# IGFBPL1 – Insulin-like growth factor-binding protein-like 1 in Homo sapiens [Q8WX77]

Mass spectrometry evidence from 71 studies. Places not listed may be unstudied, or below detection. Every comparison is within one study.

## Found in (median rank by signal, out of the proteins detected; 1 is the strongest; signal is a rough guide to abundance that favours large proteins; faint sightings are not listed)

medulloblastoma	no. 1200 of 7700 (2 studies, 850 to 1500)
pancreatic β-like cell spheroids	no. 800 of 2400 (1 study)
medulloblastoma tumor	no. 1500 of 8300 (1 study)
amniotic fluid	no. 720 of 1800 (1 study)
cerebrospinal fluid	no. 650 of 1300 (4 studies, 290 to 920)
stem cell-derived islets	no. 1300 of 4700 (1 study)
iPSC-derived neurons	no. 1500 of 6900 (5 studies, 660 to 2300)
midbrain organoids	no. 1300 of 2500 (1 study)
pancreatic islets	no. 2100 of 6900 (1 study)
double-positive cells	no. 2100 of 5800 (1 study)
IMR-32 cells	no. 1800 of 3200 (1 study)
neurons	no. 2400 of 5800 (1 study)
induced neurons	no. 2700 of 6700 (4 studies, 810 to 5900)
PeTa cells	no. 2000 of 3700 (1 study)
NBL-S cells	no. 2100 of 3900 (1 study)
brainstem organoids	no. 1800 of 3000 (1 study)
SH-SY5Y cells	no. 3200 of 7000 (7 studies, 2300 to 5600)
telencephalic organoids	no. 3000 of 5900 (1 study)
cerebral organoids	no. 3300 of 6800 (2 studies, 3200 to 3300)
neural progenitor cells	no. 3400 of 7300 (3 studies, 3100 to 4800)
brain organoids (Homo sapiens with Oropouche virus)	no. 3000 of 5200 (1 study)
iPSC-derived midbrain progenitor cells	no. 3500 of 6700 (1 study)
SK-N-BE(2) cells	no. 3800 of 7600 (1 study)
cortical organoids	no. 3600 of 6100 (1 study)
embryoid bodies	no. 4800 of 8900 (1 study)
induced pluripotent stem cells	no. 4900 of 7800 (4 studies, 3500 to 6100)
COR-L24 cells	no. 5100 of 8500 (1 study)
NCI-H660 cells	no. 5600 of 9500 (1 study)
HEK293 cells	no. 6500 of 11000 (1 study)
embryonic stem cells	no. 6100 of 8900 (1 study)

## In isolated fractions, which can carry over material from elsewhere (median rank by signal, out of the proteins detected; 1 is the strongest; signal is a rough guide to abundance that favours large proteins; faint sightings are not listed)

NB-19 cells, culture medium	no. 8 of 750 (1 study)
Kelly cells, culture medium	no. 8 of 690 (1 study)
NCI-H2081 cells, culture medium	no. 54 of 1400 (1 study)
Man-13 embryonic stem cells, culture medium	no. 85 of 2300 (1 study)
neuroblastoma tumoroids, culture medium	no. 84 of 1200 (1 study)
cerebral organoids, extracellular vesicles	no. 95 of 1300 (1 study)
iPSC-derived cardiomyocytes, culture medium	no. 110 of 1500 (1 study)
tumoroids, culture medium	no. 140 of 760 (1 study)
HBEC34-KT cells, culture medium	no. 260 of 1400 (1 study)
induced pluripotent stem cells, culture medium	no. 290 of 1600 (1 study)
HCC4018 cells, culture medium	no. 290 of 1500 (1 study)
myotubes, culture medium	no. 450 of 2500 (1 study)
HEK293 cells, culture medium	no. 490 of 2500 (1 study)
MDA-MB-231 cells, culture medium	no. 580 of 2800 (2 studies, 270 to 890)
SW480 cells, culture medium	no. 840 of 5100 (1 study)
MDA-MB-468 cells, culture medium	no. 610 of 2400 (1 study)
fetal cortex cerebroids, soluble ECM fraction	no. 830 of 2800 (1 study)
neuroblastoma xenograft, plasma membrane	no. 1100 of 4300 (1 study)

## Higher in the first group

amniotic fluid supernatant from human fetal pregnancies | myelomeningocele vs healthy fetuses | 1.8x (n=18)
embryoid bodies differentiated from human HS980 embryonic stem cells vs human HS980 embryonic stem cells | embryoid body differentiation vs undifferentiated stem cells | 2x (n=3)
secreted proteins in serum-free conditioned medium of human HS-5 bone marrow stromal cells | LYN knockout vs wild type | quantified only in LYN KO (n=3)
human IMR-32 neuroblastoma cells stably transduced with shRNA lentivirus | PHLDA1 silencing vs control shRNA | 1.8x (n=5)
H9 human embryonic stem cells differentiating into induced neurons by NGN2 induction | day 1 vs day 0 of neuronal differentiation | 8.4x (n=2)
H9 human embryonic stem cells differentiating into induced neurons by NGN2 induction | day 2 vs day 0 of neuronal differentiation | 19x (n=2)
H9 human embryonic stem cells differentiating into induced neurons by NGN2 induction | day 4 vs day 0 of neuronal differentiation | 8.6x (n=2)
H9 human embryonic stem cells differentiating into induced neurons by NGN2 induction | day 6 vs day 0 of neuronal differentiation | 9.6x (n=2); this study has 3 more such comparisons
human iPSC-derived NGN2-induced glial-free excitatory neurons (igNeurons) differentiated from iPSCs | 9 days of differentiation vs undifferentiated iPSCs | 69x (n=3)
human iPSC-derived NGN2-induced glial-free excitatory neurons (igNeurons) differentiated from iPSCs | day 40 neurons vs undifferentiated iPSCs | 8.9x (n=3)
human iPSC-derived cells carrying doxycycline-inducible NGN2, cultured feeder-free | day 7 of neuronal induction vs undifferentiated iPSCs | 32x (n=3)
human iPSC-derived cells carrying doxycycline-inducible NGN2, cultured feeder-free | day 14 of neuronal induction vs undifferentiated iPSCs | 27x (n=3)
human induced pluripotent stem cells 201B7 vs human dermal fibroblasts HDF1388 in culture | iPSC 201B7 vs parental dermal fibroblasts | quantified only in iPSC (n=3)
human KOLF2.1J iPSCs differentiated into neurons in culture | day 3 of neuronal differentiation vs undifferentiated iPSCs | 11x (n=5)
human KOLF2.1J iPSCs differentiated into neurons in culture | day 7 of neuronal differentiation vs undifferentiated iPSCs | 13x (n=5)
human KOLF2.1J iPSCs differentiated into neurons in culture | day 10 of neuronal differentiation vs undifferentiated iPSCs | 13x (n=5)
human KOLF2.1J iPSCs differentiated into neurons in culture | day 14 of neuronal differentiation vs undifferentiated iPSCs | 7.3x (n=5); this study has 2 more such comparisons
human NGN3-inducible iPSC-derived neurons (NGN3m line) differentiated in culture | day 1 vs day 0 of doxycycline-induced NGN3 differentiation | quantified only in Day 1 (n=3)
human NGN3-inducible iPSC-derived neurons (NGN3m line) differentiated in culture | day 3 vs day 0 of doxycycline-induced NGN3 differentiation | quantified only in Day 3 (n=3)
human NGN3-inducible iPSC-derived neurons (NGN3m line) differentiated in culture | day 5 vs day 0 of doxycycline-induced NGN3 differentiation | quantified only in Day 5 (n=3)
human LUHMES cells differentiated towards neurons in culture | day 15 of differentiation vs day 0, wild type | quantified only in WT day 15 (n=3)
human SH-SY5Y neuroblastoma cells | retinoic acid (7 days) vs vehicle | quantified only in RA 7 d (n=3)
human SH-SY5Y neuroblastoma cells | differentiated vs undifferentiated, wild type | 2.3x (n=3)
human SH-SY5Y neuroblastoma cells | retinoic acid in 10% FBS for 6 days vs undifferentiated | 3x (n=3)
human SH-SY5Y neuroblastoma cells | retinoic acid in 3% FBS for 6 days vs undifferentiated | 7x (n=3)
human SH-SY5Y neuroblastoma cells | retinoic acid then retinoic acid plus TPA in 3% FBS for 6 days vs undifferentiated | 2.7x (n=3)
intact dorsal forebrain-enriched telencephalic organoids grown from human H9 embryonic stem cells | day 60 vs day 40 | 1.6x (n=3)

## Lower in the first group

human HMC3 microglial cells | narciclasine (24 h) vs DMSO | quantified only in DMSO control (n=3)
human iPSC-derived NGN2-induced glial-free excitatory neurons (igNeurons) differentiated from iPSCs | day 15 vs day 9 of differentiation | 1.8x (n=3)
human iPSC-derived NGN2-induced glial-free excitatory neurons (igNeurons) differentiated from iPSCs | day 21 vs day 15 of differentiation | 1.8x (n=3)
human iPSC-derived cardiomyocytes | day 60 vs day 5 of maturation, wild type | quantified only in WT day 5 (n=3)
human iPSC-derived endothelial cells vs human induced pluripotent stem cells | iPSC-derived endothelial cells (day 21) vs undifferentiated iPSCs | quantified only in iPSC (n=3)
serum-free culture medium of human MDA-MB-231 breast cancer cells | palbociclib (7 days) vs DMSO | 2.3x (n=3)
conditioned medium of immortalized Duchenne muscular dystrophy human myotubes | TGFb1 (20 ng/ml, 5 h) vs untreated, both with SETDB1 knockdown | 1.8x (n=3)
neurons differentiated from human pluripotent stem cells | fragile X syndrome vs control | 1.5x (n=4)
human SW620 colorectal adenocarcinoma cells vs human SW480 colorectal adenocarcinoma cells | SW620 vs SW480 cells | 1.6x (n=3)
human WaGa Merkel cell carcinoma cells | TA shRNA knockdown vs no knockdown, both with doxycycline for 9 days | 1.7x (n=3)

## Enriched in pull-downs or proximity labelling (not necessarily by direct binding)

human cerebrospinal fluid peptides in the flow-through of mixed-mode anion exchange glycopeptide enrichment | nanoparticle set A enrichment vs no nanoparticles | 6.2x (n=2)
culture medium of human 293T cells | biotinylated glycoproteins vs non-biotinylated background, parental cells | quantified only in PAR secretome (n=4)
culture medium of human 293T cells | biotinylated glycoproteins vs non-biotinylated background, TECPR2 mutant cells | quantified only in MUT secretome (n=4)

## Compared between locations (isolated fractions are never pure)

Homo sapiens | hSYN1::dTomato+ neurons vs SOX2::EGFP+ progenitors at day 40 | 1.6x higher (n=3)